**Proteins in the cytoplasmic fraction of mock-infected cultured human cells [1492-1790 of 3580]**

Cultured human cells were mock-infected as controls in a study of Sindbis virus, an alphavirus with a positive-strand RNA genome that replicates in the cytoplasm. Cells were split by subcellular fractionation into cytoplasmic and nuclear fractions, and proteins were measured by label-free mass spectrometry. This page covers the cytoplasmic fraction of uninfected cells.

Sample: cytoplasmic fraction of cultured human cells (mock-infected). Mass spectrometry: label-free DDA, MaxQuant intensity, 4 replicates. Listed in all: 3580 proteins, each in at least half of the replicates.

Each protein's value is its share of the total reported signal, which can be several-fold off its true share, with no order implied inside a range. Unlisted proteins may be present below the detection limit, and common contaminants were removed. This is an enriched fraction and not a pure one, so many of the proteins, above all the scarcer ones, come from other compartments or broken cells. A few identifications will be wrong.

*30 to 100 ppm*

| gene | protein id | protein name |
| --- | --- | --- |
| AAMP | Q13685 | Angio-associated migratory cell protein |
| AARS2 | Q5JTZ9 | Alanine--tRNA ligase, mitochondrial |
| AASS | Q9UDR5 | Alpha-aminoadipic semialdehyde synthase, mitochondrial |
| ABCD3 | P28288 | ATP-binding cassette sub-family D member 3 |
| ACIN1 | Q9UKV3 | Apoptotic chromatin condensation inducer in the nucleus |
| ACSL4 | O60488 | Long-chain-fatty-acid--CoA ligase 4 |
| ACTR1B | P42025 | Beta-centractin |
| ADD1 | P35611 | Alpha-adducin |
| AFDN | P55196 | Afadin |
| AGPAT1 | Q99943 | 1-acyl-sn-glycerol-3-phosphate acyltransferase alpha |
| AHNAK | Q09666 | Neuroblast differentiation-associated protein AHNAK |
| AK1 | P00568 | Adenylate kinase isoenzyme 1 |
| ALG5 | Q9Y673 | Dolichyl-phosphate beta-glucosyltransferase |
| ANKHD1 | Q8IWZ3 | Ankyrin repeat and KH domain-containing protein 1 |
| AP2A1 | O95782 | AP-2 complex subunit alpha-1 |
| APPL1 | Q9UKG1 | DCC-interacting protein 13-alpha |
| ARF5 | P84085 | ADP-ribosylation factor 5 |
| ARFGAP1 | Q8N6T3 | ADP-ribosylation factor GTPase-activating protein 1 |
| ARFIP1 | P53367 | Arfaptin-1 |
| ARHGAP17 | Q68EM7 | Rho GTPase-activating protein 17 |
| ARL2 | P36404 | ADP-ribosylation factor-like protein 2 |
| ARL6IP5 | O75915 | PRA1 family protein 3 |
| ARPC5 | O15511 | Actin-related protein 2/3 complex subunit 5 |
| ARPP19 | P56211 | cAMP-regulated phosphoprotein 19 |
| ASCC3 | Q8N3C0 | Activating signal cointegrator 1 complex subunit 3 |
| ATOX1 | O00244 | Copper transport protein ATOX1 |
| ATP5F1EP2/ATP5F1E | Q5VTU8 | ATP synthase subunit epsilon-like protein, mitochondrial |
| ATP6V1H | Q9UI12 | V-type proton ATPase subunit H |
| ATXN2 | Q99700 | Ataxin-2 |
| BRI3BP | Q8WY22 | BRI3-binding protein |
| CAB39 | Q9Y376 | Calcium-binding protein 39 |
| CADM1 | Q9BY67 | Cell adhesion molecule 1 |
| CAMK1 | Q14012 | Calcium/calmodulin-dependent protein kinase type 1 |
| CAPN1 | P07384 | Calpain-1 catalytic subunit |
| CAPN2 | P17655 | Calpain-2 catalytic subunit |
| CBFB | Q13951 | Core-binding factor subunit beta |
| CC2D1A | Q6P1N0 | Coiled-coil and C2 domain-containing protein 1A |
| CCDC43 | Q96MW1 | Coiled-coil domain-containing protein 43 |
| CDC5L | Q99459 | Cell division cycle 5-like protein |
| CERS2 | Q96G23 | Ceramide synthase 2 |
| CHERP | Q8IWX8 | Calcium homeostasis endoplasmic reticulum protein |
| CHP1 | Q99653 | Calcineurin B homologous protein 1 |
| CIAO2B | Q9Y3D0 | Cytosolic iron-sulfur assembly component 2B |
| CISD2 | Q8N5K1 | CDGSH iron-sulfur domain-containing protein 2 |
| CLPTM1 | O96005 | Putative lipid scramblase CLPTM1 |
| CMTR1 | Q8N1G2 | Cap-specific mRNA (nucleoside-2'-O-)-methyltransferase 1 |
| COA3 | Q9Y2R0 | Cytochrome c oxidase assembly factor 3 homolog, mitochondrial |
| COX5B | P10606 | Cytochrome c oxidase subunit 5B, mitochondrial |
| CRK | P46108 | Adapter molecule crk |
| CROCC | Q5TZA2 | Rootletin |
| CSTF1 | Q05048 | Cleavage stimulation factor subunit 1 |
| CSTF2 | P33240 | Cleavage stimulation factor subunit 2 |
| CTNNBL1 | Q8WYA6 | Beta-catenin-like protein 1 |
| CTR9 | Q6PD62 | RNA polymerase-associated protein CTR9 homolog |
| CWF19L1 | Q69YN2 | CWF19-like protein 1 |
| CYP51A1 | Q16850 | Lanosterol 14-alpha demethylase |
| DAP3 | P51398 | Small ribosomal subunit protein mS29 |
| DCTN4 | Q9UJW0 | Dynactin subunit 4 |
| DHX36 | Q9H2U1 | ATP-dependent DNA/RNA helicase DHX36 |
| DHX38 | Q92620 | Pre-mRNA-splicing factor ATP-dependent RNA helicase PRP16 |
| DNAJC5 | Q9H3Z4 | DnaJ homolog subfamily C member 5 |
| DRG2 | P55039 | Developmentally-regulated GTP-binding protein 2 |
| DYNLL1 | P63167 | Dynein light chain 1, cytoplasmic |
| EFHD2 | Q96C19 | EF-hand domain-containing protein D2 |
| EHD1 | Q9H4M9 | EH domain-containing protein 1 |
| EIF2AK2 | P19525 | Interferon-induced, double-stranded RNA-activated protein kinase |
| EIF4G3 | O43432 | Eukaryotic translation initiation factor 4 gamma 3 |
| EMC2 | Q15006 | ER membrane protein complex subunit 2 |
| ENO2 | P09104 | Gamma-enolase |
| ENOPH1 | Q9UHY7 | Enolase-phosphatase E1 |
| ENY2 | Q9NPA8 | Transcription and mRNA export factor ENY2 |
| EPS15L1 | Q9UBC2 | Epidermal growth factor receptor substrate 15-like 1 |
| FABP5 | Q01469 | Fatty acid-binding protein 5 |
| FAM136A | Q96C01 | Protein FAM136A |
| FHL1 | Q13642 | Four and a half LIM domains protein 1 |
| GAA | P10253 | Lysosomal alpha-glucosidase |
| GALNT2 | Q10471 | Polypeptide N-acetylgalactosaminyltransferase 2 |
| GATAD2A | Q86YP4 | Transcriptional repressor p66-alpha |
| GBF1 | Q92538 | Golgi-specific brefeldin A-resistance guanine nucleotide exchange factor 1 |
| GCDH | Q92947 | Glutaryl-CoA dehydrogenase, mitochondrial |
| GEMIN4 | P57678 | Gem-associated protein 4 |
| GFM1 | Q96RP9 | Elongation factor G, mitochondrial |
| GGH | Q92820 | Gamma-glutamyl hydrolase |
| GLRX5 | Q86SX6 | Glutaredoxin-related protein 5, mitochondrial |
| GNL3 | Q9BVP2 | Guanine nucleotide-binding protein-like 3 |
| GORASP2 | Q9H8Y8 | Golgi reassembly-stacking protein 2 |
| GRWD1 | Q9BQ67 | Glutamate-rich WD repeat-containing protein 1 |
| GTF2F2 | P13984 | General transcription factor IIF subunit 2 |
| GTF3C4 | Q9UKN8 | General transcription factor 3C polypeptide 4 |
| GYS1 | P13807 | Glycogen [starch] synthase, muscle |
| H1-10 | Q92522 | Histone H1.10 |
| HECTD1 | Q9ULT8 | E3 ubiquitin-protein ligase HECTD1 |
| HELLS | Q9NRZ9 | Lymphoid-specific helicase |
| HEXIM1 | O94992 | Protein HEXIM1 |
| HIBADH | P31937 | 3-hydroxyisobutyrate dehydrogenase, mitochondrial |
| HMGA2 | P52926 | High mobility group protein HMGI-C |
| HNRNPH3 | P31942 | Heterogeneous nuclear ribonucleoprotein H3 |
| HSDL2 | Q6YN16 | Hydroxysteroid dehydrogenase-like protein 2 |
| HSPA14 | Q0VDF9 | Heat shock 70 kDa protein 14 |
| IGF2R | P11717 | Cation-independent mannose-6-phosphate receptor |
| ILVBL | A1L0T0 | 2-hydroxyacyl-CoA lyase 2 |
| IMPA1 | P29218 | Inositol monophosphatase 1 |
| INF2 | Q27J81 | Inverted formin-2 |
| IPO8 | O15397 | Importin-8 |
| IRF2BP1 | Q8IU81 | Interferon regulatory factor 2-binding protein 1 |
| IRGQ | Q8WZA9 | Immunity-related GTPase family Q protein |
| IVD | P26440 | Isovaleryl-CoA dehydrogenase, mitochondrial |
| KDM3B | Q7LBC6 | Lysine-specific demethylase 3B |
| KIF4A | O95239 | Chromosome-associated kinesin KIF4A |
| KLC2 | Q9H0B6 | Kinesin light chain 2 |
| KRAS | P01116 | GTPase KRas |
| KYAT3 | Q6YP21 | Kynurenine--oxoglutarate transaminase 3 |
| LAMP2 | P13473 | Lysosome-associated membrane glycoprotein 2 |
| LAMTOR3 | Q9UHA4 | Ragulator complex protein LAMTOR3 |
| LIG3 | P49916 | DNA ligase 3 |
| LRBA | P50851 | Lipopolysaccharide-responsive and beige-like anchor protein |
| LSM2 | Q9Y333 | U6 snRNA-associated Sm-like protein LSm2 |
| LSS | P48449 | Lanosterol synthase |
| LUC7L | Q9NQ29 | Putative RNA-binding protein Luc7-like 1 |
| LYPLA1 | O75608 | Acyl-protein thioesterase 1 |
| LYRM7 | Q5U5X0 | Complex III assembly factor LYRM7 |
| MAP1LC3B/MAP1LC3B2 | Q9GZQ8 | Microtubule-associated protein 1 light chain 3 beta |
| MAPK14 | Q16539 | Mitogen-activated protein kinase 14 |
| MAPK3 | P27361 | Mitogen-activated protein kinase 3 |
| MAPRE2 | Q15555 | Microtubule-associated protein RP/EB family member 2 |
| MGST1 | P10620 | Microsomal glutathione S-transferase 1 |
| MIX23 | Q4VC31 | Protein MIX23 |
| MON2 | Q7Z3U7 | Protein MON2 homolog |
| MRPL15 | Q9P015 | Large ribosomal subunit protein uL15m |
| MRPL19 | P49406 | Large ribosomal subunit protein bL19m |
| MRPL2 | Q5T653 | Large ribosomal subunit protein uL2m |
| MRPL3 | P09001 | Large ribosomal subunit protein uL3m |
| MRPL39 | Q9NYK5 | Large ribosomal subunit protein mL39 |
| MRPL46 | Q9H2W6 | Large ribosomal subunit protein mL46 |
| MRPL49 | Q13405 | Large ribosomal subunit protein mL49 |
| MRPS18B | Q9Y676 | Small ribosomal subunit protein mS40 |
| MRPS2 | Q9Y399 | Small ribosomal subunit protein uS2m |
| MRPS23 | Q9Y3D9 | Small ribosomal subunit protein mS23 |
| MRPS35 | P82673 | Small ribosomal subunit protein mS35 |
| MRPS9 | P82933 | Small ribosomal subunit protein uS9m |
| MTHFD2 | P13995 | Bifunctional methylenetetrahydrofolate dehydrogenase/cyclohydrolase, mitochondrial |
| MYL1/MYL3 | P05976 | Myosin light chain 1/3, skeletal muscle isoform |
| NDC1 | Q9BTX1 | Nucleoporin NDC1 |
| NDRG3 | Q9UGV2 | Protein NDRG3 |
| NDUFA13 | Q9P0J0 | NADH dehydrogenase [ubiquinone] 1 alpha subcomplex subunit 13 |
| NDUFA4 | O00483 | Cytochrome c oxidase subunit NDUFA4 |
| NDUFA5 | Q16718 | NADH dehydrogenase [ubiquinone] 1 alpha subcomplex subunit 5 |
| NDUFA9 | Q16795 | NADH dehydrogenase [ubiquinone] 1 alpha subcomplex subunit 9, mitochondrial |
| NDUFAF4 | Q9P032 | NADH dehydrogenase [ubiquinone] 1 alpha subcomplex assembly factor 4 |
| NDUFS8 | O00217 | NADH dehydrogenase [ubiquinone] iron-sulfur protein 8, mitochondrial |
| NDUFV3 | P56181 | NADH dehydrogenase [ubiquinone] flavoprotein 3, mitochondrial |
| NELFE | P18615 | Negative elongation factor E |
| NFS1 | Q9Y697 | Cysteine desulfurase |
| NHLRC2 | Q8NBF2 | NHL repeat-containing protein 2 |
| NIBAN2 | Q96TA1 | Protein Niban 2 |
| NIPSNAP2 | O75323 | Protein NipSnap homolog 2 |
| NIT2 | Q9NQR4 | Omega-amidase NIT2 |
| NOB1 | Q9ULX3 | RNA-binding protein NOB1 |
| NOC3L | Q8WTT2 | Nucleolar complex protein 3 homolog |
| NPTN | Q9Y639 | Neuroplastin |
| NT5DC2 | Q9H857 | 5'-nucleotidase domain-containing protein 2 |
| NTMT1 | Q9BV86 | N-terminal Xaa-Pro-Lys N-methyltransferase 1 |
| NUDCD2 | Q8WVJ2 | NudC domain-containing protein 2 |
| NUDCD3 | Q8IVD9 | NudC domain-containing protein 3 |
| NUP205 | Q92621 | Nuclear pore complex protein Nup205 |
| NUP214 | P35658 | Nuclear pore complex protein Nup214 |
| NUP54 | Q7Z3B4 | Nucleoporin p54 |
| OGDH | Q02218 | 2-oxoglutarate dehydrogenase complex component E1 |
| OGFR | Q9NZT2 | Opioid growth factor receptor |
| OSBP | P22059 | Oxysterol-binding protein 1 |
| P3H1 | Q32P28 | Prolyl 3-hydroxylase 1 |
| PAIP1 | Q9H074 | Polyadenylate-binding protein-interacting protein 1 |
| PAK4 | O96013 | Serine/threonine-protein kinase PAK 4 |
| PAPSS2 | O95340 | Bifunctional 3'-phosphoadenosine 5'-phosphosulfate synthase 2 |
| PAWR | Q96IZ0 | PRKC apoptosis WT1 regulator protein |
| PDE12 | Q6L8Q7 | 2',5'-phosphodiesterase 12 |
| PDXDC1 | Q6P996 | Pyridoxal-dependent decarboxylase domain-containing protein 1 |
| PES1 | O00541 | Pescadillo homolog |
| PFN2 | P35080 | Profilin-2 |
| PHC1 | P78364 | Polyhomeotic-like protein 1 |
| PI4K2A | Q9BTU6 | Phosphatidylinositol 4-kinase type 2-alpha |
| PIGS | Q96S52 | GPI-anchor transamidase component PIGS |
| PITHD1 | Q9GZP4 | PITH domain-containing protein 1 |
| PITPNA | Q00169 | Phosphatidylinositol transfer protein alpha isoform |
| PLCG1 | P19174 | 1-phosphatidylinositol 4,5-bisphosphate phosphodiesterase gamma-1 |
| PLEC | Q15149 | Plectin |
| PLPBP | O94903 | Pyridoxal phosphate homeostasis protein |
| PLS1 | Q14651 | Plastin-1 |
| PM20D2 | Q8IYS1 | Xaa-Arg dipeptidase |
| PMM2 | O15305 | Phosphomannomutase 2 |
| PNN | Q9H307 | Pinin |
| PNPO | Q9NVS9 | Pyridoxine-5'-phosphate oxidase |
| POLA2 | Q14181 | DNA polymerase alpha subunit B |
| POLR2H | P52434 | DNA-directed RNA polymerases I, II, and III subunit RPABC3 |
| POLR3C | Q9BUI4 | DNA-directed RNA polymerase III subunit RPC3 |
| POR | P16435 | NADPH--cytochrome P450 reductase |
| PPIH | O43447 | Peptidyl-prolyl cis-trans isomerase H |
| PPIL4 | Q8WUA2 | Peptidyl-prolyl cis-trans isomerase-like 4 |
| PPM1F | P49593 | Protein phosphatase 1F |
| PPP1CB | P62140 | Serine/threonine-protein phosphatase PP1-beta catalytic subunit |
| PPP1R12A | O14974 | Protein phosphatase 1 regulatory subunit 12A |
| PPP1R7 | Q15435 | Protein phosphatase 1 regulatory subunit 7 |
| PPP1R8 | Q12972 | Nuclear inhibitor of protein phosphatase 1 |
| PPP3CA/PPP3CB | Q08209 | Protein phosphatase 3 catalytic subunit alpha |
| PPP6R3 | Q5H9R7 | Serine/threonine-protein phosphatase 6 regulatory subunit 3 |
| PQBP1 | O60828 | Polyglutamine-binding protein 1 |
| PRIM1 | P49642 | DNA primase small subunit |
| PRKAG1 | P54619 | 5'-AMP-activated protein kinase subunit gamma-1 |
| PRMT3 | O60678 | Protein arginine N-methyltransferase 3 |
| PRPF6 | O94906 | Pre-mRNA-processing factor 6 |
| PRPSAP1 | Q14558 | Phosphoribosyl pyrophosphate synthase-associated protein 1 |
| PRRC1 | Q96M27 | Protein PRRC1 |
| PSMD10 | O75832 | 26S proteasome non-ATPase regulatory subunit 10 |
| PSMD9 | O00233 | 26S proteasome non-ATPase regulatory subunit 9 |
| PSMG1 | O95456 | Proteasome assembly chaperone 1 |
| PSMG2 | Q969U7 | Proteasome assembly chaperone 2 |
| PSMG3 | Q9BT73 | Proteasome assembly chaperone 3 |
| RAB4A | P20338 | Ras-related protein Rab-4A |
| RAE1 | P78406 | mRNA export factor RAE1 |
| RBM42 | Q9BTD8 | RNA-binding protein 42 |
| RBMX | P38159 | RNA-binding motif protein, X chromosome |
| RFC3 | P40938 | Replication factor C subunit 3 |
| RNASEH2A | O75792 | Ribonuclease H2 subunit A |
| RNASEH2B | Q5TBB1 | Ribonuclease H2 subunit B |
| ROCK2 | O75116 | Rho-associated protein kinase 2 |
| RPL36AL/RPL36A | Q969Q0 | Ribosomal protein eL42-like |
| RPS27L | Q71UM5 | Ribosomal protein eS27-like |
| RTTN | Q86VV8 | Rotatin |
| SAFB | Q15424 | Scaffold attachment factor B1 |
| SAMM50 | Q9Y512 | Sorting and assembly machinery component 50 homolog |
| SCAMP2 | O15127 | Secretory carrier-associated membrane protein 2 |
| SCIN | Q9Y6U3 | Scinderin |
| SCO2 | O43819 | Protein SCO2 homolog, mitochondrial |
| SCRIB | Q14160 | Protein scribble homolog |
| SEC23A | Q15436 | Protein transport protein Sec23A |
| SEC61A1 | P61619 | Protein transport protein Sec61 subunit alpha isoform 1 |
| SF3B5 | Q9BWJ5 | Splicing factor 3B subunit 5 |
| SF3B6 | Q9Y3B4 | Splicing factor 3B subunit 6 |
| SH3GLB1 | Q9Y371 | Endophilin-B1 |
| SH3GLB2 | Q9NR46 | Endophilin-B2 |
| SKIC2 | Q15477 | Superkiller complex protein 2 |
| SLC25A4 | P12235 | ADP/ATP translocase 1 |
| SLC2A1 | P11166 | Solute carrier family 2, facilitated glucose transporter member 1 |
| SLC38A2 | Q96QD8 | Sodium-coupled neutral amino acid symporter 2 |
| SMARCA4 | P51532 | SWI/SNF-related matrix-associated actin-dependent regulator of chromatin subfamily A member 4 |
| SMARCA5 | O60264 | SWI/SNF-related matrix-associated actin-dependent regulator of chromatin subfamily A member 5 |
| SMARCC1 | Q92922 | SWI/SNF complex subunit SMARCC1 |
| SMARCC2 | Q8TAQ2 | SWI/SNF complex subunit SMARCC2 |
| SMN1 | Q16637 | Survival motor neuron protein |
| SMNDC1 | O75940 | Survival of motor neuron-related-splicing factor 30 |
| SNRNP40 | Q96DI7 | U5 small nuclear ribonucleoprotein 40 kDa protein |
| SNRPB2 | P08579 | U2 small nuclear ribonucleoprotein B'' |
| SNW1 | Q13573 | SNW domain-containing protein 1 |
| SPC24 | Q8NBT2 | Kinetochore protein Spc24 |
| SQSTM1 | Q13501 | Sequestosome-1 |
| SRSF5 | Q13243 | Serine/arginine-rich splicing factor 5 |
| SRSF7 | Q16629 | Serine/arginine-rich splicing factor 7 |
| SSR3 | Q9UNL2 | Translocon-associated protein subunit gamma |
| STAM | Q92783 | Signal transducing adapter molecule 1 |
| STIM1 | Q13586 | Stromal interaction molecule 1 |
| STX12 | Q86Y82 | Syntaxin-12 |
| SUCLG2 | Q96I99 | Succinate--CoA ligase [GDP-forming] subunit beta, mitochondrial |
| SYNE1 | Q8NF91 | Nesprin-1 |
| TARS2 | Q9BW92 | Threonine--tRNA ligase, mitochondrial |
| THUMPD1 | Q9NXG2 | THUMP domain-containing protein 1 |
| TIAL1 | Q01085 | Nucleolysin TIAR |
| TIMM8B | Q9Y5J9 | Mitochondrial import inner membrane translocase subunit Tim8 B |
| TIPRL | O75663 | TIP41-like protein |
| TMA7 | Q9Y2S6 | Translation machinery-associated protein 7 |
| TMEM109 | Q9BVC6 | Voltage-gated monoatomic cation channel TMEM109 |
| TMEM165 | Q9HC07 | Putative divalent cation/proton antiporter TMEM165 |
| TMEM263 | Q8WUH6 | Transmembrane protein 263 |
| TNPO3 | Q9Y5L0 | Transportin-3 |
| TOR1AIP2 | Q8NFQ8 | Torsin-1A-interacting protein 2 |
| TP53BP1 | Q12888 | TP53-binding protein 1 |
| TRAPPC3 | O43617 | Trafficking protein particle complex subunit 3 |
| TRMT1 | Q9NXH9 | tRNA (guanine(26)-N(2))-dimethyltransferase |
| TRMT112 | Q9UI30 | Multifunctional methyltransferase subunit TRM112-like protein |
| TRMT6 | Q9UJA5 | tRNA (adenine(58)-N(1))-methyltransferase non-catalytic subunit TRM6 |
| U2AF1 | Q01081 | Splicing factor U2AF 35 kDa subunit |
| UBA3 | Q8TBC4 | NEDD8-activating enzyme E1 catalytic subunit |
| UBAP2 | Q5T6F2 | Ubiquitin-associated protein 2 |
| UBE2V1 | Q13404 | Ubiquitin-conjugating enzyme E2 variant 1 |
| UBFD1 | O14562 | Ubiquitin domain-containing protein UBFD1 |
| UBL4A | P11441 | Ubiquitin-like protein 4A |
| UBLCP1 | Q8WVY7 | Ubiquitin-like domain-containing CTD phosphatase 1 |
| UBQLN2 | Q9UHD9 | Ubiquilin-2 |
| UBR5 | O95071 | E3 ubiquitin-protein ligase UBR5 |
| UQCRQ | O14949 | Cytochrome b-c1 complex subunit 8 |
| USP11 | P51784 | Ubiquitin carboxyl-terminal hydrolase 11 |
| VAMP8 | Q9BV40 | Vesicle-associated membrane protein 8 |
| VPS16 | Q9H269 | Vacuolar protein sorting-associated protein 16 homolog |
| VTA1 | Q9NP79 | Vacuolar protein sorting-associated protein VTA1 homolog |
| WBP11 | Q9Y2W2 | WW domain-binding protein 11 |
| WDR44 | Q5JSH3 | WD repeat-containing protein 44 |
| WDR82 | Q6UXN9 | WD repeat-containing protein 82 |
| YME1L1 | Q96TA2 | ATP-dependent zinc metalloprotease YME1L1 |
| YTHDC2 | Q9H6S0 | 3'-5' RNA helicase YTHDC2 |
| ZW10 | O43264 | Centromere/kinetochore protein zw10 homolog |